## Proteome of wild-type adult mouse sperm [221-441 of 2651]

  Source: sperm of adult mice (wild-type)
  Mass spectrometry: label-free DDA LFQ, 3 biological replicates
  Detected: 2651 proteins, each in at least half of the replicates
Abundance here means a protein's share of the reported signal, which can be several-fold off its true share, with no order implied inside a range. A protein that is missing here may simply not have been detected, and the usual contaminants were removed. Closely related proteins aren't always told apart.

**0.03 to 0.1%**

  Abhd10
  Acot7
  Acsbg2
  Actc1/Acta1
  Adam1b
  Adam2
  Adam3
  Adam4
  Adam5
  Adh5
  Afg2a/Katnal2
  Ahcy
  Akr7a2
  Aldh9a1
  Anxa2
  Arf3/Arf1/Arf2
  Asah1
  Atp5me
  Atp5mf
  Atp5pf
  B2m
  Bag6
  Basp1
  Bcap31
  Bpgm
  Bpi
  C2cd6
  Ca2
  Canx
  Cbr4
  Cd46
  Ceacam2
  Ces1d
  Ces5a
  Chdh
  Clec2m
  Clmn
  Clpp
  Clu
  Cop1
  Cox6a1
  Cox6b1
  Cpa5
  Cpq
  Crisp2
  Csrp1
  Cwh43
  Cyb5a
  Cyb5b
  Cyp4a12a/Cyp4a12b
  Dbi
  Dbil5
  Decr1
  Defb23
  Defb48
  Dkkl1
  Dynll1
  Erp44
  Ezr
  Fabp9
  Fam162a
  Fh
  Fkbp1a
  Fkbp2
  Gapdhs
  Ghitm
  Glipr1l2
  Glud1
  Gnb1
  Gnpda2
  Gpd2
  Gpx4
  Gpx5
  Gstm1
  Gstp1/Gstp2
  H1-0
  H2ac20/Hist2h2aa1
  H3-3a/H3c2/H3c1/…
  H4c1
  Hibch
  Hint1
  Hsd17b8
  Hsp90aa1
  Hspa4l
  Hyal5
  Iars2
  Idh1
  Idh3b
  Igkc
  Immp1l
  L2hgdh
  Lamp1
  Ldha
  Ldhb
  Ldhd
  Letm1
  Lmnb2
  Lrrc37a
  Ly6g5c
  Manf
  Mdh1
  Micos10
  Micos13
  Mif
  Mroh2b
  Mtco1
  Mthfd1l
  Muc5b
  Naglu
  Naxd
  Naxe
  Ndufa13
  Ndufab1
  Ndufaf2
  Nme2
  Nucb2
  Oxct1
  Oxsm
  P10404 MLV-related proviral Env polyprotein
  Pate13
  Pate6
  Pcmt1
  Pdhx
  Pdia4
  Pgd
  Pgk1
  Pgls
  Pgp
  Pgrmc1
  Phb2
  Phospho1
  Pkm
  Plbd1
  Plbd2
  Ppia
  Ppp1r11
  Ppp1r7
  Ppp3cc
  Prcp
  Prdx1
  Prdx3
  Prdx6
  Prdx6b
  Prps1l1
  Prss21
  Prss50
  Psap
  Psma3
  Psma4
  Psma8
  Psmb1
  Psmb2
  Psmb3
  Psmb4
  Psmb5
  Psmc1
  Psmc2
  Psmc4
  Psmc5
  Psmc6
  Psmd11
  Psmd12
  Psmd2
  Psmd4
  Psmd8
  Ptges
  Ptgs1
  Ptpa
  Rab11b/Rab11a
  Rab14
  Rab6a
  Rad23b
  Rdh11
  Ropn1
  Rpl7a
  Rpn1
  Rps27a/Ubb/Ubc
  S100a10
  S100a6
  Scamp1
  Scp2
  Sdhc
  Sdr39u1
  Selenow
  Serpina1c/Serpina1a
  Serpina1f
  Sh3bgrl3
  Shmt2
  Slc22a21/Slc22a5
  Slc25a1
  Slc25a10
  Slc25a20
  Slc2a5
  Slc9b1
  Spaca7
  Spam1
  Spint4
  Sptbn5
  St13
  Stx12
  Suox
  Tagln
  Tf
  Them4
  Timm44
  Tmed10
  Tmed2
  Tmem190
  Tmem210
  Tpi1
  Tpp1
  Tuba1a
  Tubb4b
  Txndc2
  Vcp
  Vdac1
  Vdac2
  Wfdc10
  Wfdc15a
  Wfdc16
  Wfdc6b